# Homo sapiens TRAT1 – T-cell receptor-associated transmembrane adapter 1

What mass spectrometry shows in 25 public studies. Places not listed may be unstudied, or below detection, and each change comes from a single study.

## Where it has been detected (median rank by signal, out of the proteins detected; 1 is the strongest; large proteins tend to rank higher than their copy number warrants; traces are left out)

conventional CD4+ T cells [no. 950 of 3000 (1 study)]
SupT1 cells [no. 860 of 2300 (1 study)]
CD4+ CAR-T cells [no. 1600 of 5100 (1 study)]
CD3+ T cells [no. 1400 of 3100 (1 study)]
regulatory T cells [no. 1400 of 3100 (1 study)]
CCRF-CEM cells [no. 1800 of 3600 (1 study)]
CD8+ T cell clones [no. 1700 of 2800 (1 study)]
CD4+ T cells [no. 2900 of 7700 (2 studies, 1500 to 4300)]
HPB-ALL cells [no. 1900 of 3200 (1 study)]
memory T cells [no. 2400 of 5500 (1 study)]
naive T cells [no. 2400 of 5400 (1 study)]
induced regulatory T cells [no. 2000 of 3500 (1 study)]
ALL-SIL cells [no. 2100 of 3300 (1 study)]
Jurkat cells [no. 2800 of 5300 (4 studies, 1700 to 3500)]
activated CD4+ T cells [no. 2300 of 3400 (1 study)]
T cells [no. 2500 of 3700 (3 studies, 990 to 2900)]
peripheral blood mononuclear cells [no. 3300 of 6300 (2 studies, 3000 to 3500)]
CD8+ CAR-T cells [no. 3300 of 6400 (1 study)]

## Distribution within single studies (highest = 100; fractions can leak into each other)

MOLT-14 cells 100, MOLT-13 cells 77, CCRF-CEM cells 77, DND-41 cells 75, down to COG-LL-394h cells 11

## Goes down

activation for 18 h vs unstimulated, in human Jurkat T cells: 2.1-fold (n=3)
dexamethasone vs solvent control, in human MM1.S multiple myeloma cells: 1.6-fold (n=4)
dexamethasone plus spironolactone 10 µM vs solvent control, in human MM1.S multiple myeloma cells: 1.9-fold (n=4)
chronic vs acute stimulation at day 6, in in vitro stimulated primary human T cells: 2.7-fold (n=3)
chronic vs acute stimulation at day 8, in in vitro stimulated primary human T cells: 14-fold (n=3)

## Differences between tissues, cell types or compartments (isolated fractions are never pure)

membrane/organelle fraction vs cytosol, resting cells, in Homo sapiens CD4+ T cells: 2.2-fold higher (n=3)
100,000 g pellet vs 10,000 g pellet, in extracellular vesicles from conditioned medium of human Jurkat cells: 2.7-fold higher (n=3)
regulatory T cells vs conventional CD4+ T cells, in Homo sapiens: 2.3-fold lower (n=3)